## POLR2B (polymerase (RNA) II (DNA directed) polypeptide B, 140kDa), Equus caballus [ENSECAP00000011680]

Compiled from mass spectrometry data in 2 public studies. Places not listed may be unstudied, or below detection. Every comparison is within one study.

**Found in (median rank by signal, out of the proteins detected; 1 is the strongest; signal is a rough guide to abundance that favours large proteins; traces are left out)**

• left atrium: #2200 of 4500 (1 study)
• right atrium: #2300 of 4800 (1 study)
• right ventricle: #2400 of 4600 (1 study)
• left ventricle: #2400 of 4500 (1 study)
• deep digital flexor tendon: #2600 of 3900 (1 study)
• superficial digital flexor tendon: #3100 of 4600 (1 study)